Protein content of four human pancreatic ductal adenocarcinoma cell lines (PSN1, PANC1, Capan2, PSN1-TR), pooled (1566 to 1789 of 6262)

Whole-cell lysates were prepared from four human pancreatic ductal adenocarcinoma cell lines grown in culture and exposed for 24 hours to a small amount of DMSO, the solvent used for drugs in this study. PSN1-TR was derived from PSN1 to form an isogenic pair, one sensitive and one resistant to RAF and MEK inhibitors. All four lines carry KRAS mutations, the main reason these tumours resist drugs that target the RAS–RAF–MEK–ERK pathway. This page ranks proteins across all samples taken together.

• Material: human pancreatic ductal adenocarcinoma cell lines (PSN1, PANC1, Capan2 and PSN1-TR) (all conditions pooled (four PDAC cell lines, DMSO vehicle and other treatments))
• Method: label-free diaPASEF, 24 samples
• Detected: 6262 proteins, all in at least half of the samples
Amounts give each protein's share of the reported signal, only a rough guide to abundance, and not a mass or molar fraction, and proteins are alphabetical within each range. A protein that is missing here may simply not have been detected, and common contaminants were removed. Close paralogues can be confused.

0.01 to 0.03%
• ACADM – Medium-chain specific acyl-CoA dehydrogenase, mitochondrial [P11310]
• ACBD3 – Golgi resident protein GCP60 [Q9H3P7]
• ACSL4 – Long-chain-fatty-acid--CoA ligase 4 [O60488]
• ACTR10 – Actin-related protein 10 [Q9NZ32]
• ADAM10 – Disintegrin and metalloproteinase domain-containing protein 10 [O14672]
• ADH5 – Alcohol dehydrogenase class-3 [P11766]
• ADI1 – Acireductone dioxygenase [Q9BV57]
• ADSL – Adenylosuccinate lyase [P30566]
• AIMP2 – Aminoacyl tRNA synthase complex-interacting multifunctional protein 2 [Q13155]
• AKT2 – RAC-beta serine/threonine-protein kinase [P31751]
• ANAPC7 – Anaphase-promoting complex subunit 7 [Q9UJX3]
• ANKHD1 – Ankyrin repeat and KH domain-containing protein 1 [Q8IWZ3]
• ANXA10 – Annexin A10 [Q9UJ72]
• AP1G1 – AP-1 complex subunit gamma-1 [O43747]
• AP3B1 – AP-3 complex subunit beta-1 [O00203]
• AP3D1 – AP-3 complex subunit delta-1 [O14617]
• APP – Amyloid-beta precursor protein [P05067]
• ARMC1 – Armadillo repeat-containing protein 1 [Q9NVT9]
• ARPP19 – cAMP-regulated phosphoprotein 19 [P56211]
• ASCC1 – Activating signal cointegrator 1 complex subunit 1 [Q8N9N2]
• ATAD3A – ATPase family AAA domain-containing protein 3A [Q9NVI7]
• ATP5MG – ATP synthase F(0) complex subunit g, mitochondrial [O75964]
• BCAT1 – Branched-chain-amino-acid aminotransferase, cytosolic [P54687]
• BLVRA – Biliverdin reductase A [P53004]
• BOP1 – Ribosome biogenesis protein BOP1 [Q14137]
• BRD2 – Bromodomain-containing protein 2 [P25440]
• BRK1 – Protein BRICK1 [Q8WUW1]
• CAMSAP1 – Calmodulin-regulated spectrin-associated protein 1 [Q5T5Y3]
• CBX5 – Chromobox protein homolog 5 [P45973]
• CDK11B – Cyclin-dependent kinase 11B [P21127]
• CDR2L – Cerebellar degeneration-related protein 2-like [Q86X02]
• CHD1L – Chromodomain-helicase-DNA-binding protein 1-like [Q86WJ1]
• CLPX – ATP-dependent clpX-like chaperone, mitochondrial [O76031]
• CNOT3 – CCR4-NOT transcription complex subunit 3 [O75175]
• CNP – 2',3'-cyclic-nucleotide 3'-phosphodiesterase [P09543]
• CORO1B – Coronin-1B [Q9BR76]
• CORO7 – Coronin-7 [P57737]
• COX7A2 – Cytochrome c oxidase subunit 7A2, mitochondrial [P14406]
• CPNE1 – Copine-1 [Q99829]
• CYB5A – Cytochrome b5 [P00167]
• DBNL – Drebrin-like protein [Q9UJU6]
• DDX49 – Probable ATP-dependent RNA helicase DDX49 [Q9Y6V7]
• DHX29 – ATP-dependent RNA helicase DHX29 [Q7Z478]
• DIAPH2 – Protein diaphanous homolog 2 [O60879]
• DNMT1 – DNA (cytosine-5)-methyltransferase 1 [P26358]
• DNPH1 – 5-hydroxymethyl-dUMP N-hydrolase [O43598]
• DOCK4 – Dedicator of cytokinesis protein 4 [Q8N1I0]
• DPH2 – 2-(3-amino-3-carboxypropyl)histidine synthase subunit 2 [Q9BQC3]
• DPM1 – Dolichol-phosphate mannosyltransferase subunit 1 [O60762]
• DPYD – Dihydropyrimidine dehydrogenase [NADP(+)] [Q12882]
• DUSP3 – Dual specificity protein phosphatase 3 [P51452]
• EDC4 – Enhancer of mRNA-decapping protein 4 [Q6P2E9]
• EIF1AD – Probable RNA-binding protein EIF1AD [Q8N9N8]
• EIF2B4 – Translation initiation factor eIF2B subunit delta [Q9UI10]
• EIF2D – Eukaryotic translation initiation factor 2D [P41214]
• EIF3D – Eukaryotic translation initiation factor 3 subunit D [O15371]
• EIF4A2 – Eukaryotic initiation factor 4A-II [Q14240]
• ELOB – Elongin-B [Q15370]
• EPB41L1 – Band 4.1-like protein 1 [Q9H4G0]
• EPHX1 – Epoxide hydrolase 1 [P07099]
• EPS15L1 – Epidermal growth factor receptor substrate 15-like 1 [Q9UBC2]
• EXOC7 – Exocyst complex component 7 [Q9UPT5]
• EXOSC2 – Exosome complex component RRP4 [Q13868]
• FAHD2A – Oxaloacetate tautomerase FAHD2A, mitochondrial [Q96GK7]
• FAM98B – Protein FAM98B [Q52LJ0]
• FAU – Ubiquitin-like FUBI-ribosomal protein eS30 fusion protein [P62861]
• FBXL18 – F-box/LRR-repeat protein 18 [Q96ME1]
• FXR1 – RNA-binding protein FXR1 [P51114]
• GALE – UDP-glucose 4-epimerase [Q14376]
• GALNT2 – Polypeptide N-acetylgalactosaminyltransferase 2 [Q10471]
• GALNT7 – N-acetylgalactosaminyltransferase 7 [Q86SF2]
• GFM1 – Elongation factor G, mitochondrial [Q96RP9]
• GNB1 – Guanine nucleotide-binding protein G(I)/G(S)/G(T) subunit beta-1 [P62873]
• GOLGA2 – Golgin subfamily A member 2 [Q08379]
• GRSF1 – G-rich sequence factor 1 [Q12849]
• GSTM3 – Glutathione S-transferase Mu 3 [P21266]
• GTF3C1 – General transcription factor 3C polypeptide 1 [Q12789]
• HCCS – Holocytochrome c-type synthase [P53701]
• HDAC4 – Histone deacetylase 4 [P56524]
• HGS – Hepatocyte growth factor-regulated tyrosine kinase substrate [O14964]
• HK2 – Hexokinase-2 [P52789]
• HLTF – Helicase-like transcription factor [Q14527]
• HMGCS1 – Hydroxymethylglutaryl-CoA synthase, cytoplasmic [Q01581]
• HMGN1 – Non-histone chromosomal protein HMG-14 [P05114]
• HNRNPLL – Heterogeneous nuclear ribonucleoprotein L-like [Q8WVV9]
• IL18 – Interleukin-18 [Q14116]
• IMP4 – U3 small nucleolar ribonucleoprotein protein IMP4 [Q96G21]
• IPO11 – Importin-11 [Q9UI26]
• IPO9 – Importin-9 [Q96P70]
• IRF2BP2 – Interferon regulatory factor 2-binding protein 2 [Q7Z5L9]
• IRF3 – Interferon regulatory factor 3 [Q14653]
• LACTB2 – Endoribonuclease LACTB2 [Q53H82]
• LBR – Delta(14)-sterol reductase LBR [Q14739]
• LEMD2 – LEM domain-containing protein 2 [Q8NC56]
• LSG1 – Large subunit GTPase 1 homolog [Q9H089]
• LUC7L3 – Luc7-like protein 3 [O95232]
• LYAR – Cell growth-regulating nucleolar protein [Q9NX58]
• MARCKSL1 – MARCKS-related protein [P49006]
• MARK2 – Serine/threonine-protein kinase MARK2 [Q7KZI7]
• MAT2B – Methionine adenosyltransferase 2 subunit beta [Q9NZL9]
• MBOAT7 – Membrane-bound acylglycerophosphatidylinositol O-acyltransferase MBOAT7 [Q96N66]
• MCM2 – DNA replication licensing factor MCM2 [P49736]
• MCM5 – DNA replication licensing factor MCM5 [P33992]
• MGME1 – Mitochondrial genome maintenance exonuclease 1 [Q9BQP7]
• MOV10 – Helicase MOV-10 [Q9HCE1]
• MPZL1 – Myelin protein zero-like protein 1 [O95297]
• MRPL12 – Large ribosomal subunit protein bL12m [P52815]
• MRPL44 – Large ribosomal subunit protein mL44 [Q9H9J2]
• MRPS22 – Small ribosomal subunit protein mS22 [P82650]
• MRPS24 – Small ribosomal subunit protein uS3m [Q96EL2]
• MRPS9 – Small ribosomal subunit protein uS9m [P82933]
• MT-ATP8 – ATP synthase F(0) complex subunit 8 [P03928]
• MTCH2 – Mitochondrial carrier homolog 2 [Q9Y6C9]
• MYO1B – Unconventional myosin-Ib [O43795]
• NANOS1 – Nanos homolog 1 [Q8WY41]
• NAPA – Alpha-soluble NSF attachment protein [P54920]
• NCKIPSD – NCK-interacting protein with SH3 domain [Q9NZQ3]
• NDRG3 – Protein NDRG3 [Q9UGV2]
• NDUFA13 – NADH dehydrogenase [ubiquinone] 1 alpha subcomplex subunit 13 [Q9P0J0]
• NDUFA9 – NADH dehydrogenase [ubiquinone] 1 alpha subcomplex subunit 9, mitochondrial [Q16795]
• NGDN – Neuroguidin [Q8NEJ9]
• NNMT – Nicotinamide N-methyltransferase [P40261]
• NOL6 – Nucleolar protein 6 [Q9H6R4]
• NT5DC1 – 5'-nucleotidase domain-containing protein 1 [Q5TFE4]
• NUCB2 – Nucleobindin-2 [P80303]
• NUP107 – Nuclear pore complex protein Nup107 [P57740]
• NUP155 – Nuclear pore complex protein Nup155 [O75694]
• P4HA2 – Prolyl 4-hydroxylase subunit alpha-2 [O15460]
• PAFAH1B1 – Platelet-activating factor acetylhydrolase IB subunit beta [P43034]
• PAFAH1B3 – Platelet-activating factor acetylhydrolase IB subunit alpha1 [Q15102]
• PARD6B – Partitioning defective 6 homolog beta [Q9BYG5]
• PARVA – Alpha-parvin [Q9NVD7]
• PBK – Lymphokine-activated killer T-cell-originated protein kinase [Q96KB5]
• PCDH9 – Protocadherin-9 [Q9HC56]
• PDCD10 – Programmed cell death protein 10 [Q9BUL8]
• PDHB – Pyruvate dehydrogenase E1 component subunit beta, mitochondrial [P11177]
• PGM1 – Phosphoglucomutase-1 [P36871]
• PIGS – GPI-anchor transamidase component PIGS [Q96S52]
• PIH1D1 – PIH1 domain-containing protein 1 [Q9NWS0]
• PIK3C2A – Phosphatidylinositol 4-phosphate 3-kinase C2 domain-containing subunit alpha [O00443]
• PITHD1 – PITH domain-containing protein 1 [Q9GZP4]
• PKN2 – Serine/threonine-protein kinase N2 [Q16513]
• PLOD1 – Procollagen-lysine,2-oxoglutarate 5-dioxygenase 1 [Q02809]
• PODXL – Podocalyxin [O00592]
• POFUT1 – GDP-fucose protein O-fucosyltransferase 1 [Q9H488]
• POLDIP2 – Polymerase delta-interacting protein 2 [Q9Y2S7]
• POLR1D – DNA-directed RNA polymerases I and III subunit RPAC2 [P0DPB6]
• POLR2H – DNA-directed RNA polymerases I, II, and III subunit RPABC3 [P52434]
• POP1 – Ribonucleases P/MRP protein subunit POP1 [Q99575]
• PPM1F – Protein phosphatase 1F [P49593]
• PRKACA – cAMP-dependent protein kinase catalytic subunit alpha [P17612]
• PRPF4 – U4/U6 small nuclear ribonucleoprotein Prp4 [O43172]
• PSMB4 – Proteasome subunit beta type-4 [P28070]
• PSMD4 – 26S proteasome non-ATPase regulatory subunit 4 [P55036]
• PTBP2 – Polypyrimidine tract-binding protein 2 [Q9UKA9]
• PTPN12 – Tyrosine-protein phosphatase non-receptor type 12 [Q05209]
• PUS1 – Pseudouridylate synthase 1 homolog [Q9Y606]
• RAB5C – Ras-related protein Rab-5C [P51148]
• RAI14 – Ankycorbin [Q9P0K7]
• RASA1 – Ras GTPase-activating protein 1 [P20936]
• RBM12 – RNA-binding protein 12 [Q9NTZ6]
• RBM12B – RNA-binding protein 12B [Q8IXT5]
• RBM17 – Splicing factor 45 [Q96I25]
• RELCH – RAB11-binding protein RELCH [Q9P260]
• RFC3 – Replication factor C subunit 3 [P40938]
• RGS10 – Regulator of G-protein signaling 10 [O43665]
• RHOG – Rho-related GTP-binding protein RhoG [P84095]
• RNF213 – E3 ubiquitin-protein ligase RNF213 [Q63HN8]
• ROMO1 – Reactive oxygen species modulator 1 [P60602]
• RPA2 – Replication protein A 32 kDa subunit [P15927]
• RPL14 – Large ribosomal subunit protein eL14 [P50914]
• RPL36 – Large ribosomal subunit protein eL36 [Q9Y3U8]
• RPS6KB1 – Ribosomal protein S6 kinase beta-1 [P23443]
• SART3 – Spliceosome associated factor 3, U4/U6 recycling protein [Q15020]
• SCCPDH – Saccharopine dehydrogenase-like oxidoreductase [Q8NBX0]
• SCN4A – Sodium channel protein type 4 subunit alpha [P35499]
• SEC22B – Vesicle-trafficking protein SEC22b [O75396]
• SEPTIN8 – Septin-8 [Q92599]
• SF3B6 – Splicing factor 3B subunit 6 [Q9Y3B4]
• SH3KBP1 – SH3 domain-containing kinase-binding protein 1 [Q96B97]
• SKIC8 – Superkiller complex protein 8 [Q9GZS3]
• SNX12 – Sorting nexin-12 [Q9UMY4]
• SRI – Sorcin [P30626]
• SRPRA – Signal recognition particle receptor subunit alpha [P08240]
• SRSF10 – Serine/arginine-rich splicing factor 10 [O75494]
• SSR1 – Translocon-associated protein subunit alpha [P43307]
• STK10 – Serine/threonine-protein kinase 10 [O94804]
• SUMO1 – Small ubiquitin-related modifier 1 [P63165]
• SWAP70 – Switch-associated protein 70 [Q9UH65]
• TAPBP – Tapasin [O15533]
• TBCD – Tubulin-specific chaperone D [Q9BTW9]
• TCEA1 – Transcription elongation factor A protein 1 [P23193]
• TCEAL3 – Transcription elongation factor A protein-like 3 [Q969E4]
• TES – Testin [Q9UGI8]
• TFB2M – Dimethyladenosine transferase 2, mitochondrial [Q9H5Q4]
• TFIP11 – Tuftelin-interacting protein 11 [Q9UBB9]
• TNFAIP2 – Tumor necrosis factor alpha-induced protein 2 [Q03169]
• TNKS1BP1 – 182 kDa tankyrase-1-binding protein [Q9C0C2]
• TOMM34 – Mitochondrial import receptor subunit TOM34 [Q15785]
• TOP2A – DNA topoisomerase 2-alpha [P11388]
• TPD52 – Tumor protein D52 [P55327]
• TRMT1L – tRNA (guanine(27)-N(2))-dimethyltransferase [Q7Z2T5]
• TXNDC12 – Thioredoxin domain-containing protein 12 [O95881]
• U2SURP – U2 snRNP-associated SURP motif-containing protein [O15042]
• UBE2I – SUMO-conjugating enzyme UBC9 [P63279]
• UBE2M – NEDD8-conjugating enzyme Ubc12 [P61081]
• UCHL3 – Ubiquitin carboxyl-terminal hydrolase isozyme L3 [P15374]
• UMPS – Uridine 5'-monophosphate synthase [P11172]
• UROD – Uroporphyrinogen decarboxylase [P06132]
• USP11 – Ubiquitin carboxyl-terminal hydrolase 11 [P51784]
• USP15 – Ubiquitin carboxyl-terminal hydrolase 15 [Q9Y4E8]
• UTP15 – U3 small nucleolar RNA-associated protein 15 homolog [Q8TED0]
• UTP3 – Something about silencing protein 10 [Q9NQZ2]
• UVRAG – UV radiation resistance-associated gene protein [Q9P2Y5]
• VASP – Vasodilator-stimulated phosphoprotein [P50552]
• VBP1 – Prefoldin subunit 3 [P61758]
• VPS25 – Vacuolar protein-sorting-associated protein 25 [Q9BRG1]
• VRK1 – Serine/threonine-protein kinase VRK1 [Q99986]
• WDR26 – WD repeat-containing protein 26 [Q9H7D7]
• WDR3 – WD repeat-containing protein 3 [Q9UNX4]
• WDR36 – WD repeat-containing protein 36 [Q8NI36]
• WIPF2 – WAS/WASL-interacting protein family member 2 [Q8TF74]
• XPO7 – Exportin-7 [Q9UIA9]
• ZNF318 – Zinc finger protein 318 [Q5VUA4]